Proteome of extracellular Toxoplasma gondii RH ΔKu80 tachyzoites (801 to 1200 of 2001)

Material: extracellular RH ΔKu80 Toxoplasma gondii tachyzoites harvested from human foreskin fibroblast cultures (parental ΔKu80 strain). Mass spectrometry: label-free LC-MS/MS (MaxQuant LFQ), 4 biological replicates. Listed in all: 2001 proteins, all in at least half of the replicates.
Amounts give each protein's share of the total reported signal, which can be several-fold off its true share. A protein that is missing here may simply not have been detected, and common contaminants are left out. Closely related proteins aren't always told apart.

Rank	Gene	Name	Amount (%)	Detected in
801	TGGT1_361650	proteasome/cyclosome repeat protein	0.017	4/4
802	TGGT1_208450	protease inhibitor PI2	0.017	4/4
803	TGGT1_239475	Uncharacterized protein	0.017	4/4
804	TGGT1_237180	Uncharacterized protein	0.017	4/4
805	TGGT1_308920	splicing factor U2AF protein	0.017	4/4
806	TGGT1_259710	protein kinase	0.017	4/4
807	TGGT1_285510	CHCH domain-containing protein	0.017	4/4
808	TGGT1_275440	dense granule protein GRA6	0.017	4/4
809	TGGT1_255190	myosin C	0.017	4/4
810	TGGT1_223000	dynein light chain DLC	0.016	4/4
811	TGGT1_273905	Hsp70-binding protein 1	0.016	4/4
812	TGGT1_254520	mediator complex subunit MED11	0.016	4/4
813	TGGT1_248460	putative ubiquitin	0.016	4/4
814	TGGT1_305820	SGS domain-containing protein	0.016	4/4
815	TGGT1_271440	NPL4 family protein	0.016	4/4
816	TGGT1_228360	putative peptidyl-prolyl isomerase FKBP12	0.016	4/4
817	TGGT1_214260	putative alpha-glucan water dikinase 1	0.016	4/4
818	TGGT1_214220	Uncharacterized protein	0.016	4/4
819	TGGT1_226000	putative ATP synthase	0.016	4/4
820	TGGT1_254120	putative autophagy-related protein 8 atg8	0.016	4/4
821	TGGT1_247410	Transmembrane protein	0.016	4/4
822	TGGT1_257490	prefoldin subunit superfamily protein	0.016	4/4
823	TGGT1_258740	putative eukaryotic initiation factor-2A	0.016	4/4
824	TGGT1_288860	RuvB family 2 protein	0.016	4/4
825	TGGT1_244390	coatomer epsilon subunit protein	0.016	4/4
826	TGGT1_267050	hydrolase, alpha/beta fold family protein	0.016	4/4
827	TGGT1_269950	Thioredoxin domain-containing protein	0.016	4/4
828	TGGT1_213030	Clathrin light chain	0.016	4/4
829	TGGT1_291330	RNA recognition motif-containing protein	0.016	4/4
830	TGGT1_225730	putative membrane protein	0.016	4/4
831	TGGT1_219630	flavodoxin domain-containing protein	0.016	4/4
832	TGGT1_310440	membrane occupation and recognition nexus protein MORN1	0.016	4/4
833	TGGT1_310000	putative membrane protein	0.016	4/4
834	TGGT1_225060	nucleoredoxin family protein	0.016	4/4
835	TGGT1_211260	rhoptry kinase family protein ROP26 (incomplete catalytic triad)	0.016	4/4
836	TGGT1_222952	phosphohistidine phosphatase	0.016	4/4
837	TGGT1_304760	RNA recognition motif-containing protein	0.015	4/4
838	TGGT1_260180	Uncharacterized protein	0.015	4/4
839	TGGT1_240980	Uncharacterized protein	0.015	4/4
840	TGGT1_315220	rhoptry protein ROP14	0.015	4/4
841	TGGT1_312530	splicing factor, CC1 family protein	0.015	4/4
842	TGGT1_314740	PSP protein	0.015	4/4
843	TGGT1_209210	K Homology domain-containing protein	0.015	4/4
844	TGGT1_250880	kinase, pfkB family protein	0.015	4/4
845	TGGT1_210980	putative alternative splicing type 3 and	0.015	4/4
846	TGGT1_213410	putative small nuclear ribonucleoprotein f (snrnp-f)	0.015	4/4
847	TGGT1_304990	guanylate-binding protein, N-terminal domain-containing protein	0.015	4/4
848	TGGT1_245670	pyruvate dehydrogenase complex subunit PDH-E1Alpha	0.015	4/4
849	TGGT1_251540	dense granule protein GRA9	0.015	4/4
850	TGGT1_229030	Signal peptidase complex subunit 2	0.015	4/4
851	TGGT1_203450	DUF3228 domain-containing protein	0.015	4/4
852	TGGT1_300120	aminotransferase, class V superfamily protein	0.015	4/4
853	TGGT1_207240	Ubiquitin-like domain-containing protein	0.015	4/4
854	TGGT1_280560	selenide, water dikinase	0.015	4/4
855	TGGT1_263580	bromodomain-containing protein	0.015	4/4
856	TGGT1_213940	CHCH domain-containing protein	0.015	4/4
857	TGGT1_254030	zinc finger CDGSH-type domain-containing protein	0.015	4/4
858	TGGT1_223070	Uncharacterized protein	0.015	4/4
859	TGGT1_247220	nudix -type motif 9 isoform a family protein	0.015	4/4
860	TGGT1_228490	P21-carboxy-terminal region-binding protein	0.015	4/4
861	TGGT1_206690	glideosome-associated protein with multiple-membrane spans GAPM2B	0.015	4/4
862	TGGT1_283710	longevity-assurance protein (LAG1) domain-containing protein	0.015	4/4
863	TGGT1_310060	small nuclease	0.015	4/4
864	TGGT1_272290	pyruvate dehydrogenase complex subunit PD-HE1Beta	0.015	4/4
865	TGGT1_293440	Transmembrane protein	0.015	4/4
866	TGGT1_237010	RAP domain-containing protein	0.015	4/4
867	TGGT1_261710	ankyrin repeat-containing protein	0.015	4/4
868	TGGT1_246330	CRAL/TRIO domain-containing protein	0.015	4/4
869	TGGT1_411590	nucleoside-triphosphatase	0.014	4/4
870	TGGT1_319350	SAG-related sequence SRS17B	0.014	4/4
871	TGGT1_214840	AP2 domain transcription factor AP2X-7	0.014	4/4
872	TGGT1_249670	cathepsin B	0.014	4/4
873	TGGT1_268760	Uncharacterized protein	0.014	4/4
874	TGGT1_207060	ribonucleoside-diphosphate reductase small subunit	0.014	4/4
875	TGGT1_249990	Microtubule-binding protein	0.014	4/4
876	TGGT1_227910	Uncharacterized protein	0.014	4/4
877	TGGT1_259260	membrane protein FtsH1	0.014	4/4
878	TGGT1_321640	cell division protein CDC48AP	0.014	4/4
879	TGGT1_231080	ribosomal protein RPL38	0.014	4/4
880	TGGT1_229420	putative cytochrome c	0.014	4/4
881	TGGT1_212210	Uncharacterized protein	0.014	4/4
882	TGGT1_297745	NUP210 Ig-like domain-containing protein	0.014	4/4
883	TGGT1_203750	N-acetyltransferase B complex (NatB) non catalytic subunit	0.014	4/4
884	TGGT1_313290	MORN repeat-containing protein	0.014	4/4
885	TGGT1_318700	putative eukaryotic initiation factor-6	0.014	4/4
886	TGGT1_258170	Uncharacterized protein	0.014	4/4
887	TGGT1_295340	UV excision repair protein Rad23 protein	0.014	4/4
888	TGGT1_319730	YOU2 family C2C2 zinc finger protein	0.014	4/4
889	TGGT1_261460	transcriptional elongation factor FACT80	0.014	4/4
890	TGGT1_254720	dense granule protein GRA8	0.014	4/4
891	TGGT1_214090	signal peptidase	0.014	4/4
892	TGGT1_308890	transcription elongation factor SPT6	0.014	4/4
893	TGGT1_273860	Uncharacterized protein	0.014	4/4
894	TGGT1_314410	putative aquarius	0.014	4/4
895	TGGT1_208790	putative MC family transporter	0.014	4/4
896	TGGT1_243250	myosin H	0.014	4/4
897	TGGT1_289800	GOLD domain-containing protein	0.014	4/4
898	TGGT1_250830	SAC3/GANP family protein	0.013	4/4
899	TGGT1_307570	putative glycerol-3-phosphate dehydrogenase (gpdh)	0.013	4/4
900	TGGT1_206480	Uncharacterized protein	0.013	4/4
901	TGGT1_256000	endoplasmic reticulum retention receptor	0.013	4/4
902	TGGT1_229140	MaoC family domain-containing protein	0.013	4/4
903	TGGT1_235490	High-temperature-induced dauer-formation protein	0.013	4/4
904	TGGT1_216050	tetratricopeptide repeat-containing protein	0.013	4/4
905	TGGT1_262390	TLD protein	0.013	4/4
906	TGGT1_249610	MIF4G-like type 2 domain-containing protein	0.013	4/4
907	TGGT1_221510	Uncharacterized protein	0.013	4/4
908	TGGT1_229210	putative small nuclear ribonucleoprotein polypeptide A	0.013	4/4
909	TGGT1_227870	Tim10/DDP family zinc finger superfamily protein	0.013	4/4
910	TGGT1_225940	Immune mapped protein 2 N-terminal domain-containing protein	0.013	4/4
911	TGGT1_219710	Uncharacterized protein	0.013	4/4
912	TGGT1_267430	DnaJ domain-containing protein	0.013	4/4
913	TGGT1_309265	oxidoreductase, short chain dehydrogenase/reductase family protein	0.013	4/4
914	TGGT1_360830	nucleoside-triphosphatase	0.013	4/4
915	TGGT1_293510	poly(ADP-ribose) polymerase and DNA-Ligase Zn-finger region domain-containing protein	0.013	4/4
916	TGGT1_244310	GTP-binding protein	0.013	4/4
917	TGGT1_213800	putative protein phosphatase 2b regulatory subunit	0.013	4/4
918	TGGT1_206320	Transmembrane protein	0.013	4/4
919	TGGT1_315620	putative vacuolar ATP synthase subunit C	0.013	4/4
920	TGGT1_254570	Uncharacterized protein	0.013	4/4
921	TGGT1_263730	FAD-dependent glycerol-3-phosphate dehydrogenase	0.013	4/4
922	TGGT1_239740	dense granule protein GRA14	0.013	4/4
923	TGGT1_246920	glutathione reductase	0.013	4/4
924	TGGT1_280610	signal recognition particle receptor alpha subunit	0.013	4/4
925	TGGT1_212820	ubiquitin family protein	0.012	4/4
926	TGGT1_220240	Transmembrane protein	0.012	4/4
927	TGGT1_246500	surp module domain-containing protein	0.012	4/4
928	TGGT1_238190	DNA-directed RNA polymerase II RPB3	0.012	4/4
929	TGGT1_290730	CS domain-containing protein	0.012	4/4
930	TGGT1_218940	Uncharacterized protein	0.012	4/4
931	TGGT1_244280	Uncharacterized protein	0.012	4/4
932	TGGT1_233350	putative nuclear transport factor 2	0.012	4/4
933	TGGT1_268570	zinc finger (CCCH type) motif-containing protein	0.012	4/4
934	TGGT1_204160	GYF domain-containing protein	0.012	4/4
935	TGGT1_314820	putative atp synthase F1, epsilon subunit	0.012	4/4
936	TGGT1_237220	putative DNA replication licensing factor Mcm7	0.012	4/4
937	TGGT1_288210	PUL domain-containing protein	0.012	4/4
938	TGGT1_244460	Uncharacterized protein	0.012	4/4
939	TGGT1_225690	Uncharacterized protein	0.012	4/4
940	TGGT1_267140	SAG-related sequence SRS38B	0.012	4/4
941	TGGT1_207170	Transmembrane protein	0.012	4/4
942	TGGT1_265370	Uncharacterized protein	0.012	4/4
943	TGGT1_220930	Choline transporter-like protein	0.012	4/4
944	TGGT1_211020	RNA recognition motif-containing protein	0.012	4/4
945	TGGT1_239310	ribulose 5-phosphate isomerase	0.012	4/4
946	TGGT1_222910	phosphoglycerate mutase	0.012	4/4
947	TGGT1_267550	leucine-rich repeat protein LRR1	0.012	4/4
948	TGGT1_285760	U-snRNP-associated cyclophilin family protein	0.012	4/4
949	TGGT1_290840	serine protease	0.012	4/4
950	TGGT1_216730	MCM2/3/5 family protein	0.012	4/4
951	TGGT1_239890	SCP family extracellular subfamily protein	0.012	4/4
952	TGGT1_206670	RRM domain-containing protein	0.012	4/4
953	TGGT1_319340	Kelch motif protein	0.012	4/4
954	TGGT1_225310	putative ARF1-directed GTPase-activating protein	0.012	4/4
955	TGGT1_237820	IMC sub-compartment protein ISP2	0.012	4/4
956	TGGT1_223710	tetratricopeptide repeat-containing protein	0.012	4/4
957	TGGT1_232030	Uncharacterized protein	0.011	4/4
958	TGGT1_231190	arsenite-activated ATPase family protein	0.011	4/4
959	TGGT1_214970	putative DNA replication licensing factor	0.011	4/4
960	TGGT1_306380	U1 zinc finger protein	0.011	4/4
961	TGGT1_261750	rhoptry neck protein RON10	0.011	4/4
962	TGGT1_314790	putative small nuclear ribonucleoprotein G	0.011	4/4
963	TGGT1_225150	Transmembrane protein	0.011	4/4
964	TGGT1_284190	pyruvate carboxylase	0.011	4/4
965	TGGT1_271820	lipoyltransferase and lipoate-protein ligase subfamily protein	0.011	4/4
966	TGGT1_266080	Uncharacterized protein	0.011	4/4
967	TGGT1_279450	putative adenylosuccinate synthetase	0.011	4/4
968	TGGT1_222100	Uncharacterized protein	0.011	4/4
969	TGGT1_276170	phosphatidylinositol 3- and 4-kinase	0.011	4/4
970	TGGT1_249650	putative apolipoprotein A-I binding protein	0.011	4/4
971	TGGT1_243920	putative DNA replication licensing factor MCM5	0.011	4/4
972	TGGT1_294360	putative ubiquitin specific protease 39 isoform 2	0.011	4/4
973	TGGT1_275480	Myb family DNA-binding domain-containing protein	0.011	4/4
974	TGGT1_293000	35-cyclic nucleotide phosphodiesterase domain-containing protein	0.011	4/4
975	TGGT1_218220	putative cell-cycle-associated protein kinase CDK	0.011	4/4
976	TGGT1_320140	putative ubiquinol-cytochrome c reductase hinge protein	0.011	4/4
977	TGGT1_252630	Uncharacterized protein	0.011	4/4
978	TGGT1_258130	Rab1 protein	0.011	4/4
979	TGGT1_217680	Uncharacterized protein	0.011	4/4
980	TGGT1_290710	Uncharacterized protein	0.011	4/4
981	TGGT1_258360	Rhoptry neck protein RON1	0.011	4/4
982	TGGT1_291180	Chorein N-terminal domain-containing protein	0.011	4/4
983	TGGT1_281920	V-type ATPase, D subunit protein	0.011	4/4
984	TGGT1_313640	Transmembrane protein	0.011	4/4
985	TGGT1_236070	pyrroline-5-carboxylate reductase	0.011	4/4
986	TGGT1_269690	Transmembrane protein	0.011	4/4
987	TGGT1_224580	RNA recognition motif-containing protein	0.011	4/4
988	TGGT1_241170	K Homology domain-containing protein	0.011	4/4
989	TGGT1_311690	UBA/TS-N domain-containing protein	0.011	4/4
990	TGGT1_293470	Immune mapped protein 2 N-terminal domain-containing protein	0.011	4/4
991	TGGT1_233680	nuclear movement family protein	0.01	4/4
992	TGGT1_240810	Transporter	0.01	4/4
993	TGGT1_261780	microneme protein MIC7	0.01	4/4
994	TGGT1_265520	Uncharacterized protein	0.01	4/4
995	TGGT1_272010	Gar1 protein RNA binding region protein	0.01	4/4
996	TGGT1_320480	Rab11b	0.01	4/4
997	TGGT1_205240	cleft lip and palate transmembrane protein 1 (clptm1) protein	0.01	4/4
998	TGGT1_315210	putative rhoptry protein	0.01	4/4
999	TGGT1_310050	RNA recognition motif-containing protein	0.01	4/4
1000	TGGT1_216680	ankyrin repeat-containing protein	0.01	4/4
1001	TGGT1_212270	Uncharacterized protein	0.01	4/4
1002	TGGT1_226590	putative cytochrome C oxidase subunit IIa	0.01	4/4
1003	TGGT1_290700	Transmembrane protein	0.01	4/4
1004	TGGT1_248630	actin-related protein ARP1	0.01	4/4
1005	TGGT1_218760	putative SNAP protein (soluble N-ethylmaleimide-sensitive factor Attachment Protein)	0.01	4/4
1006	TGGT1_245450	Uncharacterized protein	0.01	4/4
1007	TGGT1_320740	Transmembrane protein	0.01	4/4
1008	TGGT1_251760	putative subunit of proteaseome activator complex	0.01	4/4
1009	TGGT1_240890	6-phosphofructokinase	0.01	4/4
1010	TGGT1_210790	putative dihydroorotate dehydrogenase reveal	0.01	4/4
1011	TGGT1_248400	putative glyoxalase I	0.01	4/4
1012	TGGT1_314830	putative pre-mRNA splicing factor subunit	0.01	4/4
1013	TGGT1_211690	AAA family protein	0.01	4/4
1014	TGGT1_273930	DNA topoisomerase domain-containing protein	0.01	4/4
1015	TGGT1_286530	Transmembrane protein	0.01	4/4
1016	TGGT1_260600	Pumilio-family RNA binding repeat-containing protein	0.01	4/4
1017	TGGT1_268650	putative chaperone clpB protein	0.01	4/4
1018	TGGT1_205220	putative U5 snRNP-associated subunit	0.01	4/4
1019	TGGT1_285180	S1/P1 nuclease	0.01	4/4
1020	TGGT1_290940	EMP/nonaspanin domain family protein	0.0099	4/4
1021	TGGT1_219590	RuvB family 1 protein	0.0099	4/4
1022	TGGT1_201880	Ubiquinol-cytochrome C family reductase UQCRX/QCR9-like protein	0.0099	4/4
1023	TGGT1_306660	RNA pseudouridine synthase superfamily protein	0.0099	4/4
1024	TGGT1_207680	putative suppressor of kinetochore protein 1	0.0099	4/4
1025	TGGT1_259880	Uncharacterized protein	0.0098	4/4
1026	TGGT1_313100	signal recognition particle SRP54 protein	0.0098	4/4
1027	TGGT1_203980	Uncharacterized protein	0.0098	4/4
1028	TGGT1_203240	C2 domain-containing protein	0.0098	4/4
1029	TGGT1_223485	Uncharacterized protein	0.0098	4/4
1030	TGGT1_244150	glycerate kinase	0.0097	4/4
1031	TGGT1_208440	Microprotein domain-containing protein	0.0097	4/4
1032	TGGT1_312480	putative uracil phosphoribosyltransferase FUR1	0.0097	4/4
1033	TGGT1_249030	endonuclease/exonuclease/phosphatase family protein	0.0097	4/4
1034	TGGT1_231130	BOS complex subunit NCLN	0.0096	4/4
1035	TGGT1_265220	co-chaperone GrpE protein	0.0096	4/4
1036	TGGT1_294550	dynein heavy chain	0.0095	4/4
1037	TGGT1_235700	sedoheptulose-1,7-bisphosphatase	0.0095	4/4
1038	TGGT1_313070	Transmembrane protein	0.0095	4/4
1039	TGGT1_232680	Uncharacterized protein	0.0095	4/4
1040	TGGT1_292120	membrane occupation and recognition nexus protein MORN2	0.0094	4/4
1041	TGGT1_219860	putative replication licensing factor	0.0094	4/4
1042	TGGT1_280740	signal peptidase	0.0093	4/4
1043	TGGT1_293670	transcription elongation factor A TFIIS	0.0093	4/4
1044	TGGT1_284050	DEAD/DEAH box helicase domain-containing protein	0.0093	4/4
1045	TGGT1_263190	putative adenylosuccinate lyase	0.0093	4/4
1046	TGGT1_270640	RNA recognition motif-containing protein	0.0093	4/4
1047	TGGT1_212220	C3H1-type domain-containing protein	0.0092	4/4
1048	TGGT1_233230	RNA-binding protein 8A family protein	0.0092	4/4
1049	TGGT1_299070	pyruvate kinase PyKII	0.0091	4/4
1050	TGGT1_253750	PLU-1 family protein	0.0091	4/4
1051	TGGT1_320110	proliferating cell nuclear antigen PCNA2	0.0091	4/4
1052	TGGT1_203710	AP2 domain transcription factor AP2VIIa-4	0.009	4/4
1053	TGGT1_256090	glycerophosphodiester phosphodiesterase family protein	0.0089	4/4
1054	TGGT1_267620	multi-pass transmembrane protein	0.0089	4/4
1055	TGGT1_229310	mediator complex subunit MED14	0.0089	4/4
1056	TGGT1_213910	Transmembrane protein	0.0089	4/4
1057	TGGT1_210810	Uncharacterized protein	0.0088	4/4
1058	TGGT1_321400	microsomal signal peptidase (spc12) domain-containing protein	0.0088	4/4
1059	TGGT1_226500	Uncharacterized protein	0.0088	4/4
1060	TGGT1_228000	putative splicing factor 3A subunit 2	0.0088	4/4
1061	TGGT1_215040	HEAT repeat-containing protein	0.0088	4/4
1062	TGGT1_305780	putative 5-3 exoribonuclease	0.0088	4/4
1063	TGGT1_306400	C3H1-type domain-containing protein	0.0088	4/4
1064	TGGT1_249920	putative diphthine synthase	0.0088	4/4
1065	TGGT1_226550	TBC domain containing protein	0.0087	4/4
1066	TGGT1_232080	Uncharacterized protein	0.0087	2/4
1067	TGGT1_316140	Reactive oxygen species modulator 1	0.0087	4/4
1068	TGGT1_311870	WD domain, G-beta repeat-containing protein	0.0087	4/4
1069	TGGT1_309600	Uncharacterized protein	0.0086	4/4
1070	TGGT1_309760	Uncharacterized protein	0.0086	4/4
1071	TGGT1_315690	DnaJ domain-containing protein	0.0086	4/4
1072	TGGT1_279400	putative glutaredoxin	0.0086	4/4
1073	TGGT1_321530	cathepsin CPL	0.0086	4/4
1074	TGGT1_248370	putative prefoldin subunit 6	0.0085	4/4
1075	TGGT1_266090	Transmembrane protein	0.0085	4/4
1076	TGGT1_258870B	Transmembrane protein	0.0085	4/4
1077	TGGT1_263470	ubiquitin carboxyl-terminal hydrolase UCHL3	0.0085	4/4
1078	TGGT1_305460	putative methionine aminopeptidase 2	0.0085	4/4
1079	TGGT1_258930	peptidylprolyl isomerase	0.0085	4/4
1080	TGGT1_265510	Glutaredoxin domain-containing protein	0.0085	4/4
1081	TGGT1_209420	Uncharacterized protein	0.0085	4/4
1082	TGGT1_266970	Ubiquitin-like domain-containing protein	0.0085	4/4
1083	TGGT1_227290	histone deacetylase HDAC3	0.0084	4/4
1084	TGGT1_261500	hydrolase	0.0084	4/4
1085	TGGT1_201400	Sin3-associated polypeptide SAP18	0.0084	4/4
1086	TGGT1_290640	putative DNA mismatch repair protein MSH6-1	0.0084	4/4
1087	TGGT1_301180	SAG-related sequence SRS19F	0.0084	4/4
1088	TGGT1_310320	calreticulin family protein	0.0084	4/4
1089	TGGT1_204340	Transmembrane protein	0.0083	4/4
1090	TGGT1_262050	rhoptry kinase family protein ROP39	0.0083	4/4
1091	TGGT1_310860	U5 snRNP-specific protein	0.0082	4/4
1092	TGGT1_263990	Uncharacterized protein	0.0082	4/4
1093	TGGT1_211250	Uncharacterized protein	0.0082	4/4
1094	TGGT1_226710	Transmembrane protein	0.0082	4/4
1095	TGGT1_268590	rhomboid protease ROM4	0.0082	4/4
1096	TGGT1_209850	RNA recognition motif-containing protein	0.0082	4/4
1097	TGGT1_202820	ubiquitin-conjugating enzyme subfamily protein	0.0082	4/4
1098	TGGT1_311680	FUN14 family protein	0.0082	4/4
1099	TGGT1_234560	Uncharacterized protein	0.0081	4/4
1100	TGGT1_286790	nuclear factor NF2	0.0081	4/4
1101	TGGT1_312160	Uncharacterized protein	0.008	4/4
1102	TGGT1_256840	Uncharacterized protein	0.008	4/4
1103	TGGT1_209800	formate/nitrite transporter protein	0.008	4/4
1104	TGGT1_314750	Ribosomal L1p/L10e family protein	0.008	4/4
1105	TGGT1_254880	Alpha-galactosidase	0.008	4/4
1106	TGGT1_309140	transducin beta-like protein TBL1	0.0079	4/4
1107	TGGT1_203370	Small-subunit processome Utp12 domain-containing protein	0.0079	4/4
1108	TGGT1_258210	DNA-directed RNA polymerase II RPB2	0.0079	4/4
1109	TGGT1_252510	Vacuolar import/degradation Vid27 C-terminal domain-containing protein	0.0079	4/4
1110	TGGT1_315750	Uncharacterized protein	0.0078	4/4
1111	TGGT1_251630	Vacuolar zinc transporter TgZnT	0.0078	4/4
1112	TGGT1_270530	ubiquitin fusion degradation protein UFD1CY	0.0078	4/4
1113	TGGT1_267350	LSM domain-containing protein	0.0077	4/4
1114	TGGT1_203390	CRAL/TRIO domain-containing protein	0.0077	4/4
1115	TGGT1_231940	ThiF family protein	0.0077	4/4
1116	TGGT1_240690	S-adenosyl methionine synthetase	0.0076	4/4
1117	TGGT1_261450	RING-type E3 ubiquitin transferase	0.0076	4/4
1118	TGGT1_205740	ER membrane protein complex subunit 1	0.0076	4/4
1119	TGGT1_209720	TMEM205-like domain-containing protein	0.0076	4/4
1120	TGGT1_290920	oxidoreductase, 2OG-Fe(II) oxygenase family protein	0.0076	4/4
1121	TGGT1_256980	glycerol-3-phosphate-acyltransferase	0.0076	4/4
1122	TGGT1_209100	PUB domain-containing protein	0.0076	4/4
1123	TGGT1_294010	yrdC domain-containing protein	0.0075	4/4
1124	TGGT1_228770	Uncharacterized protein	0.0075	4/4
1125	TGGT1_258240	chromodomain helicase DNA binding protein CHD1/SWI2/SNF2	0.0075	4/4
1126	TGGT1_215350	Uncharacterized protein	0.0075	4/4
1127	TGGT1_311030	HEAT repeat-containing protein 1	0.0075	4/4
1128	TGGT1_314070	Uncharacterized protein	0.0074	4/4
1129	TGGT1_215610	Uncharacterized protein	0.0074	4/4
1130	TGGT1_232060	Peptidase family T4 protein	0.0074	4/4
1131	TGGT1_306390	Uncharacterized protein	0.0074	4/4
1132	TGGT1_227650	putative microtubule-associated protein RP/EB family	0.0074	4/4
1133	TGGT1_221180	Transmembrane protein	0.0074	4/4
1134	TGGT1_238950	putative fatty acyl-CoA desaturase	0.0073	4/4
1135	TGGT1_258826	Thioredoxin domain-containing protein	0.0073	4/4
1136	TGGT1_275750	putative small nuclear ribonucleoprotein E	0.0073	4/4
1137	TGGT1_265150	Uncharacterized protein	0.0073	4/4
1138	TGGT1_286440	malic enzyme	0.0072	4/4
1139	TGGT1_232180	UBA/TS-N domain-containing protein	0.0072	4/4
1140	TGGT1_272350	mRNA export protein	0.0072	4/4
1141	TGGT1_252430	START-2 domain protein	0.0072	4/4
1142	TGGT1_270360	Uncharacterized protein	0.0072	4/4
1143	TGGT1_243460	Uncharacterized protein	0.0071	4/4
1144	TGGT1_291300	putative RER1 protein	0.0071	4/4
1145	TGGT1_309570	DEAD/DEAH box helicase domain-containing protein	0.007	4/4
1146	TGGT1_227840	Memo family protein	0.007	4/4
1147	TGGT1_315780	putative myosin regulatory light chain	0.007	4/4
1148	TGGT1_298020	DEAD-family helicase	0.0069	4/4
1149	TGGT1_310180	Transmembrane protein	0.0069	4/4
1150	TGGT1_310960	putative vacuolar atp synthase subunit f	0.0069	4/4
1151	TGGT1_278270	putative nucleolar protein, structural component of H/ACA snoRNP	0.0069	4/4
1152	TGGT1_320190	SAG-related sequence SRS16B	0.0069	4/4
1153	TGGT1_207370	Uncharacterized protein	0.0069	4/4
1154	TGGT1_262150	kelch repeat and K+ channel tetramerisation domain containing protein	0.0068	4/4
1155	TGGT1_230180	Uncharacterized protein	0.0068	4/4
1156	TGGT1_316255	Uncharacterized protein	0.0068	4/4
1157	TGGT1_255890	pyridine nucleotide-disulfide oxidoreductase domain-containing protein	0.0067	4/4
1158	TGGT1_305030	kinase, pfkB family protein	0.0067	4/4
1159	TGGT1_288680	endonuclease IV APN	0.0067	4/4
1160	TGGT1_224050	AP2 domain transcription factor AP2X-4	0.0067	4/4
1161	TGGT1_237000	putative polyphosphoinositide binding protein	0.0067	4/4
1162	TGGT1_285240	3-oxo-5-alpha-steroid 4-dehydrogenase	0.0067	4/4
1163	TGGT1_266120	thioredoxin-dependent peroxidase TPX1/2	0.0067	4/4
1164	TGGT1_209890	Uncharacterized protein	0.0067	4/4
1165	TGGT1_236110	putative autophagy-related protein 3 atg3	0.0067	4/4
1166	TGGT1_310950	AP2 domain transcription factor AP2XI-3	0.0067	4/4
1167	TGGT1_316250	Uncharacterized protein	0.0067	4/4
1168	TGGT1_232090	3-hydroxyacyl-CoA dehydrogenase, NAD binding domain-containing protein	0.0067	4/4
1169	TGGT1_222850	stress responsive a/b barrel domain-containing protein	0.0066	4/4
1170	TGGT1_262640	Cg8 family protein	0.0066	4/4
1171	TGGT1_308870	C3H1-type domain-containing protein	0.0065	4/4
1172	TGGT1_205130	VOC domain-containing protein	0.0065	4/4
1173	TGGT1_202630	ATP-dependent metallopeptidase HflB subfamily protein	0.0065	4/4
1174	TGGT1_203780	Uncharacterized protein	0.0065	4/4
1175	TGGT1_304500	Transmembrane protein	0.0065	4/4
1176	TGGT1_200360	Transmembrane protein	0.0065	4/4
1177	TGGT1_223910	acyltransferase domain-containing protein	0.0065	4/4
1178	TGGT1_257960	GDP-D-mannose pyrophosphorylase	0.0064	4/4
1179	TGGT1_269200	putative crooked neck family 1 protein isoform 2	0.0064	4/4
1180	TGGT1_280700	arginine decarboxylase	0.0064	4/4
1181	TGGT1_315670	HEAT repeat-containing protein	0.0064	4/4
1182	TGGT1_223020	coproporphyrinogen III oxidase	0.0064	4/4
1183	TGGT1_220500	UBX domain-containing protein	0.0063	4/4
1184	TGGT1_243540	WD domain, G-beta repeat-containing protein	0.0063	4/4
1185	TGGT1_239480	RNB family domain-containing protein	0.0063	4/4
1186	TGGT1_281630	hydroxyacylglutathione hydrolase	0.0063	4/4
1187	TGGT1_310360	Transmembrane protein	0.0063	4/4
1188	TGGT1_224090	enoyl-CoA hydratase/isomerase family protein	0.0063	4/4
1189	TGGT1_220600	Transporter	0.0063	4/4
1190	TGGT1_244440	nucleoside transporter protein	0.0063	4/4
1191	TGGT1_236970	SWI2/SNF2-containing PHD finger protein	0.0063	4/4
1192	TGGT1_253440	putative cell-cycle-associated protein kinase SRPK	0.0063	4/4
1193	TGGT1_267710	CPSF A subunit region protein	0.0063	3/4
1194	TGGT1_233260	putative GTP-binding protein	0.0062	4/4
1195	TGGT1_310630	CDK5 regulatory subunit-associated protein 3	0.0062	4/4
1196	TGGT1_286650	Uncharacterized protein	0.0062	4/4
1197	TGGT1_247195	microneme protein MIC15	0.0062	4/4
1198	TGGT1_233020	Not1 N-terminal domain, CCR4-Not complex component protein	0.0062	4/4
1199	TGGT1_225790	PDI family protein	0.0062	4/4
1200	TGGT1_246720	Uncharacterized protein	0.0062	4/4